# Rps3 (Small ribosomal subunit protein uS3), Rattus norvegicus

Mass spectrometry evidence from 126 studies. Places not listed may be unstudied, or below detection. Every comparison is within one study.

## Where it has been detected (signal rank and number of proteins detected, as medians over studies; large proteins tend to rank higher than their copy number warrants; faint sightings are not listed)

heart primordium | rank 16 of 7200 (1 study)
oligodendrocyte precursor cells | rank 13 of 3400 (1 study)
primitive heart tube | rank 27 of 7100 (1 study)
submandibular gland | rank 54 of 4700 (1 study)
INS-1 832/13 cells | rank 57 of 3200 (1 study)
prostate | rank 70 of 3900 (1 study)
INS-1E cells | rank 100 of 6300 (2 studies, 80 to 130)
RCS cells | rank 76 of 3400 (1 study)
cultured neuronal cells | rank 110 of 6300 (1 study)
NR8383 cells | rank 120 of 3700 (2 studies, 110 to 130)
glomerulus | rank 160 of 6200 (1 study)
biotube graft | rank 92 of 1600 (1 study)
PC12 cells | rank 140 of 3600 (3 studies, 110 to 160)
testis | rank 150 of 3000 (4 studies, 74 to 220)
lung | rank 200 of 5100 (3 studies, 120 to 260)
ovary | rank 140 of 2400 (1 study)
kidney tubules | rank 230 of 5900 (1 study)
INS-1 cells | rank 230 of 5000 (1 study)
astrocytes | rank 160 of 2200 (2 studies, 78 to 240)
trigeminal ganglion | rank 240 of 4800 (1 study)
NR8383 macrophages | rank 120 of 1300 (1 study)
atrial cardiomyocytes | rank 230 of 4400 (1 study)
cortical neurons | rank 200 of 3300 (2 studies, 72 to 340)
thymus | rank 220 of 3800 (1 study)
cardiac fibroblasts | rank 190 of 2800 (1 study)
periodontal ligament | rank 91 of 600 (1 study)
R28 cells | rank 240 of 4200 (1 study)
spleen | rank 200 of 2600 (1 study)
bone marrow mesenchymal stromal cells | rank 340 of 7300 (1 study)
lateral septum | rank 250 of 3800 (1 study)
skin | rank 110 of 780 (1 study)
liver | rank 240 of 3300 (13 studies, middle half 170 to 440)
skeletal muscle | rank 210 of 2600 (2 studies, 130 to 290)
kidney | rank 270 of 4000 (6 studies, 120 to 510)
cardiomyocytes | rank 260 of 3500 (4 studies, 160 to 370)
primary hepatocytes | rank 220 of 2200 (1 study)
C6 cells | rank 160 of 1100 (2 studies, 85 to 230)
cardiomyocyte-neuron co-culture | rank 250 of 2500 (1 study)
right atrium | rank 400 of 5700 (1 study)
tendon | rank 78 of 220 (1 study)
left atrium | rank 410 of 5600 (1 study)
cochlea | rank 250 of 2000 (1 study)
heart ventricle | rank 260 of 2100 (1 study)
left ventricle | rank 410 of 5400 (1 study)
cerebral cortex | rank 370 of 3900 (1 study)
liver microtissues | rank 180 of 880 (1 study)
neurointermediate lobe of pituitary | rank 520 of 7400 (2 studies, 500 to 540)
spinal cord | rank 460 of 5500 (4 studies, 280 to 1200)
colon | rank 260 of 1800 (1 study)
medial amygdala | rank 450 of 4500 (1 study)
nucleus accumbens | rank 520 of 5900 (2 studies, 400 to 640)
right ventricle | rank 390 of 3200 (2 studies, 350 to 420)
heart left ventricle | rank 400 of 3300 (4 studies, 260 to 520)
Sertoli cells | rank 470 of 4400 (1 study)
medial prefrontal cortex | rank 480 of 4500 (1 study)
hippocampus | rank 480 of 4200 (10 studies, middle half 420 to 620)
blood | rank 290 of 1400 (1 study)
brain | rank 440 of 3000 (8 studies, middle half 310 to 460)
ependymal cells | rank 280 of 1100 (1 study)
spermatids | rank 580 of 4200 (1 study)
cerebellum molecular layer | rank 670 of 5100 (1 study)
heart | rank 440 of 2100 (14 studies, middle half 340 to 480)
muscle | rank 360 of 1400 (1 study)
neocortex | rank 610 of 3300 (1 study)
frontal cortex | rank 830 of 5800 (2 studies, 340 to 1300)
spermatocytes | rank 720 of 4300 (1 study)
cerebellar white matter | rank 780 of 4900 (1 study)
retina | rank 320 of 690 (1 study)
bronchoalveolar lavage fluid | rank 330 of 470 (1 study)
spinal dorsal horn | rank 750 of 1700 (1 study)
cerebrospinal fluid | rank 570 of 990 (1 study)

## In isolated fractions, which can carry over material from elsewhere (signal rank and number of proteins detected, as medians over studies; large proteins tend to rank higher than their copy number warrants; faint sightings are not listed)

INS-1E cells, nucleus | rank 85 of 9300 (1 study)
INS-1E cells, membranes | rank 97 of 9300 (1 study)
liver, microsomes | rank 120 of 5400 (1 study)
INS-1E cells, cytoplasm | rank 240 of 6800 (1 study)
forebrain, nucleus | rank 87 of 850 (1 study)
PC12 cells, culture medium | rank 130 of 1600 (2 studies, 120 to 130)
L6 myoblasts, membranes | rank 270 of 6200 (1 study)
brain, synaptic vesicles | rank 260 of 3200 (1 study)
spermatids, manchette | rank 190 of 1700 (1 study)
cultured neurons, membranes | rank 290 of 2300 (1 study)
spleen, extracellular matrix extract | rank 140 of 480 (1 study)
right ventricle, mitochondria | rank 330 of 2500 (1 study)
NR8383 cells, culture medium | rank 190 of 780 (1 study)
prefrontal cortex, synaptosomes | rank 340 of 1800 (1 study)
cultured neuronal cells, culture medium | rank 430 of 2900 (1 study)
cardiomyocytes, membranes and myofilaments | rank 310 of 1500 (1 study)
hippocampus, synaptoneurosomes | rank 530 of 3800 (1 study)
striatum, membranes | rank 430 of 2400 (1 study)
frontal cortex, synaptosomes | rank 740 of 6700 (1 study)
hippocampus, synaptosomes | rank 490 of 2100 (1 study)

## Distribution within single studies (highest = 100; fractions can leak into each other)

liver 100, spleen 64, testis 59, skeletal muscle 58, down to heart 32
liver 100, testis 83, kidney 66, brain 47
fractions of INS-1E cells: nucleus 100, membranes 52, whole 40, cytoplasm 36

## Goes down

VAMP7 knockout vs wild type [secreted proteins in the culture medium of rat PC12 cells]: 5x (n=3)

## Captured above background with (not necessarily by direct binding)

UV crosslinked vs non-crosslinked, phenylephrine-treated cells [RNA-interactome-capture pull-downs from cultured neonatal rat cardiomyocytes]: 2.7x (n=2)
Lys63-ubiquitin pull-down vs control pull-down [pull-downs from primary rat cortical neuron cultures]: 3.7x (n=3)
Tent5a wild-type pull-down vs uninduced control pull-down [anti-HA pull-downs from rat INS-1E cells]: 7x (n=4)
catalytically inactive Tent5a M1 pull-down vs uninduced control pull-down [anti-HA pull-downs from rat INS-1E cells]: 8.2x (n=4)

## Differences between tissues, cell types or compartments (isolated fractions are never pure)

brain vs liver [Rattus norvegicus]: 2x lower (n=3)
defect callus with scaffold vs contralateral bone, diabetic rats, 21 days [femoral bone tissue of rats]: 1.4x higher (n=4)
cytoplasm vs total lysate [Rattus norvegicus INS-1E cells]: 1.7x lower (n=3)
nucleus vs total lysate [Rattus norvegicus INS-1E cells]: 2.4x higher (n=3)
kidney vs liver [Rattus norvegicus]: 1.5x lower (n=3)
liver vs brain [Rattus norvegicus]: 2.6x higher (n=8, technical repeats)
lung vs kidney [Rattus norvegicus]: 1.7x lower (n=4)
skeletal muscle vs liver, both fresh frozen [Rattus norvegicus]: 3.2x lower (n=4)
skeletal muscle vs heart [Rattus norvegicus]: 2.2x higher (n=8, technical repeats)
testis vs liver, both fresh frozen [Rattus norvegicus]: 1.9x lower (n=4)